Arabidopsis thaliana ABCF3 (ABC transporter F family member 3)

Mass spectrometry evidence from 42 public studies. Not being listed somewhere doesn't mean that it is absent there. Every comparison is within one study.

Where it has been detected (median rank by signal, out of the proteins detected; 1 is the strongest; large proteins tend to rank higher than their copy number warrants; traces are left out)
* mature pollen	#990 of 3700 (1 study)
* embryo	#730 of 1900 (1 study)
* shoot	#1300 of 4400 (3 studies, 980 to 4000)
* seed	#1800 of 7800 (1 study)
* cell suspension culture	#1400 of 4800 (1 study)
* seedling	#1700 of 4300 (15 studies, middle half 1500 to 2200)
* rosette	#1800 of 4000 (2 studies, 1300 to 2300)
* leaf	#1700 of 3200 (3 studies, 1500 to 1900)
* cultured cells	#2100 of 3500 (3 studies, 1700 to 2300)
* whole plant	#2500 of 4600 (5 studies, 1700 to 5400)
* leaf epidermis	#2300 of 3700 (1 study)
* root	#3300 of 6600 (5 studies, 910 to 5000)

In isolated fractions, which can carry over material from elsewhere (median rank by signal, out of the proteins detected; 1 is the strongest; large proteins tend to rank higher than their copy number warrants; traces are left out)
* cultured cells, clathrin-coated vesicles	#640 of 3400 (1 study)
* cell suspension culture, soluble fraction	#1200 of 6000 (1 study)

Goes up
* phosphate vs phosphate-starved — Arabidopsis thaliana suspension cell cultures — 1.6x (n=4)
* jasmonic acid vs control medium — chromatin-enriched fraction of 5-day-old etiolated Arabidopsis thaliana al6 mutant seedling shoots — 4.9x (n=3)
* imbibed (48 h) vs freshly harvested seeds, polysomal fraction — seeds of Arabidopsis thaliana accession Col-0 — 3.4x (n=3)

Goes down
* Cvi-0 vs Col-0, imbibed seeds, monosomal fraction — seeds of Arabidopsis thaliana accession Cvi-0 vs seeds of Arabidopsis thaliana accession Col-0 — 4.7x (n=3)
* carbon starvation vs control with carbon — Arabidopsis thaliana Col-0 plants — 7.9x (n=4)
* nitrogen starvation vs control with nitrogen — Arabidopsis thaliana Col-0 plants — 1.7x (n=4)
* carbon starvation vs control with carbon, in atg5 knockout — Arabidopsis thaliana plants — 1.8x (n=4)
* nitrogen starvation vs control with nitrogen, in atg5 knockout — Arabidopsis thaliana plants — 2x (n=4); this study has 3 more such comparisons

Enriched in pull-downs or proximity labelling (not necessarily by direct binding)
* TML-AP-2μ-linker-GFP pull-down vs Col-0 control pull-down — anti-GFP pull-downs from 5-day-old Arabidopsis thaliana seedlings — 2.1x (n=3)